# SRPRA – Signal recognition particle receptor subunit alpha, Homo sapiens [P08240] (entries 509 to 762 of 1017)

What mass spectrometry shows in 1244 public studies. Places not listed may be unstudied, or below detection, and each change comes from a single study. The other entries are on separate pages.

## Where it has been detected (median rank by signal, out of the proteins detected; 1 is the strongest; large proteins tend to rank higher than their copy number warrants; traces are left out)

- HEL cells  #1900 of 5500 (1 study)
- MO3.13 cells  #1300 of 2400 (2 studies, 980 to 1500)
- bone marrow leukemic blasts  #1200 of 2200 (1 study)
- MKL-1 cells (Homo sapiens with Merkel cell polyomavirus)  #1600 of 3900 (1 study)
- memory T cells  #1900 of 5500 (1 study)
- colon  #1700 of 4400 (5 studies, 940 to 2300)
- podocytes  #1300 of 2700 (2 studies, 990 to 1700)
- intestine  #1300 of 2600 (1 study)
- CHLA-266 cells  #1400 of 2700 (1 study)
- C3A cells  #1500 of 3400 (1 study)
- left ventricle myocardium  #1400 of 2700 (2 studies, 1000 to 1700)
- iPSC-derived cardioids  #1800 of 4600 (1 study)
- peripheral blood leukocytes  #1700 of 4100 (1 study)
- HCC1937 cells  #1700 of 4100 (1 study)
- induced regulatory T cells  #1500 of 3500 (1 study)
- HEK293A cells  #1700 of 4400 (1 study)
- pancreatic tumor epithelium  #1500 of 3200 (1 study)
- myotubes  #1300 of 2500 (3 studies, 860 to 1900)
- KM12SM cells  #2200 of 6700 (1 study)
- SK-N-BE(2)-C cells  #1800 of 4700 (1 study)
- LN-229 cells  #1400 of 2900 (1 study)
- SK-OV-3 cells  #1800 of 4400 (4 studies, 1700 to 2200)
- SNU-387 cells  #2100 of 6300 (2 studies, 1700 to 2500)
- placental villi (Homo sapiens with Zika virus)  #1500 of 3200 (1 study)
- kidney cortex  #2100 of 6200 (1 study)
- left atrium  #1900 of 5300 (1 study)
- H4 neuroglioma cells  #1600 of 3500 (1 study)
- leukemic stem/progenitor cells  #2400 of 7800 (1 study)
- MCF-7 cells  #1900 of 5000 (26 studies, middle half 1200 to 2300)
- diffuse intrinsic pontine glioma cells  #1400 of 2600 (1 study)
- QBI-293 cells  #2200 of 7000 (1 study)
- KG-1 cells  #2100 of 6000 (1 study)
- thyroid gland  #1700 of 4100 (2 studies, 1500 to 2000)
- EBC-1 cells  #1900 of 5000 (2 studies, 1800 to 2000)
- dentate gyrus  #1900 of 4900 (1 study)
- Hs 766T cells  #1400 of 2700 (1 study)
- CFPAC-1 cells  #1300 of 2300 (1 study)
- ileum  #1600 of 3500 (1 study)
- HCT-15 cells  #2100 of 5900 (2 studies, 910 to 3200)
- aortic smooth muscle cells  #2000 of 5300 (1 study)
- circulating osteoprogenitor cells  #1500 of 2900 (1 study)
- iPSC-derived macrophages  #1800 of 4500 (4 studies, 1200 to 2100)
- tear fluid  #1300 of 2400 (5 studies, 650 to 2000)
- stratum corneum  #1600 of 3500 (1 study)
- honeycomb cyst airway  #1600 of 3500 (1 study)
- LS174T cells  #1900 of 4700 (2 studies, 1400 to 2400)
- RS4;11 cells  #2100 of 5800 (1 study)
- NUGC cells  #1300 of 2200 (1 study)
- olfactory mucosa  #1600 of 3300 (1 study)
- cytotrophoblast progenitor cells  #1500 of 2900 (1 study)
- colon mucosa  #1800 of 4200 (3 studies, 1800 to 1900)
- WM-266-4 cells  #1400 of 2500 (1 study)
- JSQ-3 cells  #1600 of 3300 (1 study)
- thymus  #1600 of 3100 (1 study)
- stem cell-derived cerebral organoids  #2100 of 5600 (1 study)
- bronchoalveolar lavage fluid  #1900 of 4600 (1 study)
- SCC-25 cells  #1600 of 3300 (1 study)
- SUIT-2 cells  #1400 of 2300 (2 studies, 1300 to 1400)
- iPS cells  #1800 of 3800 (4 studies, 1600 to 3100)
- C1R cells  #1300 of 2200 (1 study)
- HK-2 cells (Homo sapiens with Severe acute respiratory syndrome coronavirus 2)  #1900 of 4300 (1 study)
- oral squamous cell carcinoma  #1900 of 4600 (1 study)
- H1944 cells  #1500 of 2700 (1 study)
- colorectal tumor  #2000 of 5100 (4 studies, 1700 to 2300)
- RPTEC/TERT1 cells  #1700 of 3300 (2 studies, 1600 to 1700)
- MOLT-16 cells  #1700 of 3400 (1 study)
- blood neutrophils  #1800 of 3800 (7 studies, 1000 to 2700)
- germinal vesicle oocytes  #2200 of 6000 (1 study)
- LGG275 astrocytoma cells  #2100 of 5300 (1 study)
- iPSC-derived neurons  #2400 of 6800 (6 studies, 2100 to 3700)
- A549 cells  #2400 of 6500 (23 studies, middle half 1900 to 2900)
- H1688 cells  #1400 of 2200 (1 study)
- stem cell-derived cardiomyocyte aggregates  #1800 of 4000 (1 study)
- SQ20B cells  #1700 of 3200 (1 study)
- adrenal gland  #2500 of 6900 (2 studies, 1600 to 3300)
- hippocampus  #2200 of 5300 (1 study)
- IGROV1 cells  #2100 of 5200 (1 study)
- Jurkat cells  #2600 of 7500 (9 studies, middle half 2200 to 3100)
- pheochromocytoma cells  #1800 of 3600 (1 study)
- brainstem organoids  #1600 of 3000 (1 study)
- soleus muscle  #2100 of 4700 (2 studies, 1800 to 2300)
- HSC-6 cells  #1700 of 3200 (1 study)
- MNT-1 cells  #2300 of 5800 (2 studies, 1800 to 2800)
- jejunal enteroids  #2500 of 6700 (1 study)
- patient-derived glioblastoma cells  #1900 of 4100 (1 study)
- neuroepithelial stem cells  #1700 of 3200 (1 study)
- SGBS preadipocytes  #1600 of 2600 (1 study)
- naive T cells  #2200 of 5400 (1 study)
- C-28/I2 cells  #1900 of 3800 (1 study)
- CD3+ T cells  #1700 of 3100 (1 study)
- OV81.2 cells  #2600 of 7200 (1 study)
- Burkitt lymphoma tumor  #2100 of 4900 (1 study)
- OE19 cells  #1800 of 3200 (1 study)
- colorectal adenoma  #2200 of 5200 (2 studies, 1600 to 2800)
- Purkinje cells  #1800 of 3400 (1 study)
- A549 cells (Homo sapiens with Severe acute respiratory syndrome coronavirus 2)  #2400 of 6000 (2 studies)
- bone marrow mesenchymal progenitor cells  #1800 of 3500 (1 study)
- HK-2 cells  #2100 of 4600 (2 studies, 1300 to 2900)
- neutrophils  #1700 of 3100 (4 studies, 1300 to 2400)
- MCF7-TR cells  #1700 of 3100 (1 study)
- granulosa cells  #2000 of 4000 (4 studies, 1600 to 2800)
- lung adenocarcinoma cells  #2600 of 7100 (2 studies, 940 to 4300)
- ovarian carcinoma  #2100 of 4400 (1 study)
- pancreatic duct-like organoids  #2000 of 4200 (1 study)
- conventional CD4+ T cells  #1700 of 3000 (1 study)
- Huh7 xenograft tumor (Homo sapiens with Mus musculus)  #2100 of 4400 (1 study)
- NIH:OVCAR-3 cells  #2200 of 4900 (1 study)
- HPDE cells  #1600 of 2500 (1 study)
- pancreatic stellate cells  #2000 of 4200 (1 study)
- trophoblast stem cells  #2300 of 5200 (2 studies, 1700 to 2900)
- 2102Ep cells  #1800 of 3200 (1 study)
- monocyte-derived dendritic cells  #1500 of 2100 (1 study)
- prostate cancer organoids  #2700 of 7100 (1 study)
- NT2-D1 cells  #2200 of 4800 (1 study)
- left ventricle  #2400 of 5600 (4 studies, 2000 to 2700)
- regulatory T cells  #1800 of 3100 (1 study)
- ABC-1 cells  #1800 of 3300 (1 study)
- JeKo-1 cells  #2400 of 5500 (1 study)
- triple-negative breast cancer cells  #1500 of 2300 (1 study)
- dental pulp stem cells  #2100 of 4400 (1 study)
- iPSC-derived retinal pigment epithelium  #2800 of 7600 (1 study)
- 2-cell embryo  #2500 of 6100 (1 study)
- PL45 cells  #1600 of 2500 (1 study)
- pluripotent stem cells  #2400 of 5600 (1 study)
- 92-1 cells  #1800 of 2900 (1 study)
- left atrial appendage  #1500 of 2200 (1 study)
- VL-17A cells  #2500 of 6100 (1 study)
- sperm  #2300 of 5000 (4 studies, 2100 to 3200)
- chronic lymphocytic leukemia cells  #2000 of 3800 (3 studies, 1700 to 2500)
- patient-derived tumoroids  #2700 of 6600 (1 study)
- skin  #2100 of 4100 (6 studies, 1600 to 2300)
- HMEC-1 cells  #1900 of 3300 (1 study)
- LUHMES cells  #2300 of 4700 (2 studies, 1600 to 3000)
- IMR-32 cells  #1900 of 3200 (1 study)
- intestinal organoid monolayers (Homo sapiens with microbial community)  #2700 of 6300 (1 study)
- blastocyst  #2600 of 5800 (1 study)
- iPSC-derived midbrain dopaminergic neurons  #2800 of 6800 (2 studies, 2600 to 3000)
- kidney  #2300 of 4500 (3 studies, 2000 to 2700)
- rectal cancer  #2200 of 4000 (1 study)
- platelets  #2000 of 3500 (4 studies, 1100 to 2500)
- kidney tubulointerstitium  #2900 of 6800 (1 study)
- gingival crevicular fluid (Homo sapiens with microbial community)  #1700 of 2500 (1 study)
- pancreatic cancer cell lines  #2100 of 3500 (1 study)
- QH cells  #2100 of 3500 (1 study)
- skull bone marrow  #2300 of 4300 (1 study)
- BT-474 cells  #2700 of 5800 (4 studies, 1100 to 3700)
- A549-ACE2 cells (Homo sapiens with Severe acute respiratory syndrome-related coronavirus)  #2400 of 4800 (1 study)
- subcutaneous adipose tissue  #2200 of 3900 (2 studies, 1100 to 3300)
- imBMEP-A cells  #2100 of 3500 (1 study)
- CA1 region of hippocampus  #2600 of 5300 (1 study)
- epidermis of skin equivalent  #2100 of 3700 (1 study)
- SK-MEL-239 cells  #2400 of 4700 (1 study)
- DU145 cells  #2800 of 6200 (2 studies, 2700 to 3000)
- muscle-tendon tissue  #2000 of 3000 (1 study)
- K029A cells  #2900 of 6600 (1 study)
- Caki-1 cells  #2100 of 3400 (1 study)
- ACHN cells  #2100 of 3400 (1 study)
- jejunal enterocytes  #2800 of 6200 (1 study)
- skin-derived mast cells  #2300 of 4100 (1 study)
- hippocampal graft (Homo sapiens with Mus musculus)  #3200 of 7600 (1 study)
- Flp-In 293 cells  #3200 of 7700 (1 study)
- CaOV3 cells  #2600 of 5000 (1 study)
- OCI cells  #2000 of 2900 (1 study)
- MFM223 and MDA-MB-231 cells  #3100 of 6900 (1 study)
- A1847 cells  #2500 of 4400 (1 study)
- anterior lens capsule  #2800 of 5500 (1 study)
- HGEK-16 gingival keratinocytes (Homo sapiens with Aggregatibacter aphrophilus)  #2200 of 3300 (1 study)
- P12-ICHIKAWA cells  #2200 of 3300 (1 study)
- ChiPS4 cells  #2300 of 3900 (1 study)
- cardiac organoids  #2700 of 5000 (2 studies, 2100 to 3200)
- HGEK-16 gingival keratinocytes (Homo sapiens with Aggregatibacter actinomycetemcomitans)  #2200 of 3300 (1 study)
- HGEK-16 gingival keratinocytes (Homo sapiens with Aggregatibacter aphrophilus with Aggregatibacter actinomycetemcomitans)  #2200 of 3300 (1 study)
- carotid atherosclerotic plaque  #2500 of 4400 (1 study)
- thoracic aorta  #3200 of 6800 (1 study)
- iPSC-derived cardiomyocyte differentiation culture  #2600 of 4400 (1 study)
- PEER cells  #2300 of 3400 (1 study)
- jejunal mucosa  #3100 of 6400 (1 study)
- intracellular in epithelial cells (Pseudomonas aeruginosa with Homo sapiens)  #2500 of 4200 (1 study)
- telencephalic organoids  #3000 of 5900 (1 study)
- stem cell-derived islets  #2700 of 4700 (1 study)
- Caki-2 cells  #2300 of 3300 (1 study)
- interventricular septum  #3000 of 5400 (1 study)
- kidney tubules  #2900 of 5000 (1 study)
- pluripotent stem cell-derived neurons  #2600 of 4100 (1 study)
- temporal cortex  #3000 of 5300 (1 study)
- MDA-MB-415 cells  #2600 of 4000 (1 study)
- iPSC-derived myoblasts  #3100 of 5700 (1 study)
- cerebral cortex  #3200 of 6200 (2 studies, 3000 to 3400)
- nasal epithelium ALI culture (Homo sapiens with Severe acute respiratory syndrome coronavirus 2)  #2700 of 4300 (1 study)
- VCaP cells  #3500 of 7100 (1 study)
- tonsil  #3000 of 5000 (1 study)
- temporal lobe  #2600 of 3800 (1 study)
- A549 cells (Homo sapiens with Influenza B virus)  #3100 of 5300 (1 study)
- entorhinal cortex  #2900 of 4800 (1 study)
- heart  #2800 of 4200 (3 studies, 1700 to 3000)
- nasal epithelium ALI culture  #2800 of 4300 (1 study)
- medulloblastoma  #3800 of 7700 (2 studies, 3700 to 3900)
- brain organoids (Homo sapiens with Oropouche virus)  #3100 of 5200 (1 study)
- white matter  #3600 of 6900 (1 study)
- medulloblastoma tumor  #4000 of 8300 (1 study)
- substantia nigra  #3200 of 5200 (1 study)
- double-positive cells  #3500 of 5800 (1 study)
- neurons  #3500 of 5800 (1 study)
- high-grade glioma  #3200 of 4600 (1 study)
- OVSAHO cells  #3300 of 5000 (1 study)
- choroid plexus organoids  #3900 of 6300 (1 study)
- iPSC-derived midbrain progenitor cells  #4300 of 6700 (1 study)

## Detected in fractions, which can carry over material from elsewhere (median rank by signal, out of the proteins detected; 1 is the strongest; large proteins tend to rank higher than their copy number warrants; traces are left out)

- HEK293T cells, REEP5-positive ER membrane vesicles  #81 of 3700 (1 study)
- HEK293T cells, SEC61b-positive ER membrane vesicles  #60 of 1700 (1 study)
- glioblastoma cells, mitochondria-associated membranes  #210 of 7500 (1 study)
- SK-BR-3 cells, membranes  #130 of 2500 (1 study)
- fibroblasts, organelles  #230 of 6700 (1 study)
- fibroblasts, organelles (Homo sapiens with Murine respirovirus)  #240 of 6700 (1 study)
- myoblasts, membranes  #190 of 3000 (1 study)
- fibroblasts, nucleus  #340 of 6600 (1 study)
- fibroblasts, nucleus (Homo sapiens with Murine respirovirus)  #340 of 6600 (1 study)
- Caco-2 cells, membranes  #220 of 2600 (1 study)
- HepG2 cells, mitochondria  #200 of 1700 (1 study)
- HEK293T cells, microsomes  #410 of 6400 (1 study)
- IMR-90 cells, insoluble fraction  #470 of 7300 (1 study)
- lung adenocarcinoma cell lines, membranes  #270 of 2200 (1 study)
- K562 cells, NP-40-soluble fraction  #420 of 5400 (1 study)
- THP-1 macrophages, lipid droplets  #240 of 1600 (1 study)
- U2OS cells, mitochondria  #280 of 2100 (1 study)
- K562 cells, lysosomes  #380 of 3700 (1 study)
- rhabdomyosarcoma cells, membranes  #450 of 4500 (1 study)
- Huh7 cells, cytoplasm  #510 of 5700 (1 study)
- K562 cells, mitochondria insoluble fraction  #370 of 2700 (1 study)
- retinal pigment epithelium, mitochondria-enriched fraction  #480 of 4100 (1 study)
- plasma cells, cell surface  #440 of 3500 (1 study)
- liver, microsomes  #460 of 3800 (1 study)
- PNT2 cells, membranes  #410 of 3000 (1 study)
- MRC-5 cells, membranes  #400 of 2800 (1 study)
- ARPE-19 cells, late endosomes  #410 of 2400 (1 study)
- A549 cells, early endosomes (Homo sapiens with Influenza A virus)  #730 of 7400 (1 study)
- SK-N-BE(2)-C cells, plasma membrane  #620 of 4900 (1 study)
- AMO-1 cells, cell surface  #480 of 2600 (3 studies, 340 to 530)
- Huh7 cells, nucleus  #610 of 4200 (1 study)
- HEK293 cells, mitochondria  #560 of 3400 (5 studies, 450 to 1200)
- HEK293F cells, microsomes  #560 of 3500 (1 study)
- SHEP21N cells, membranes  #560 of 3200 (1 study)
- myeloma plasma cells, cell surface  #440 of 2000 (1 study)
- fibroblasts, mitochondria  #480 of 2300 (1 study)
- RPMI 8226 cells, cell surface  #580 of 3400 (1 study)
- MM.1S cells, cell surface  #540 of 2900 (1 study)
- liver, low-speed pellet  #620 of 3600 (1 study)
- NLF cells, plasma membrane  #690 of 4300 (1 study)
- metastatic melanoma tissue, extracellular vesicles  #830 of 6000 (1 study)
- RPE1 cells, chromatin  #720 of 4600 (1 study)
- PC-3 cells, membranes  #720 of 4600 (1 study)
- KBM-7 cells, chromatin  #620 of 3200 (1 study)
- HEK293 cells, polysome fractions 11-20  #520 of 2300 (1 study)
- engineered vascular tissue, ECM-enriched extract (guanidine)  #960 of 7800 (1 study)
- HEK293 cells, soluble fraction  #720 of 4300 (1 study)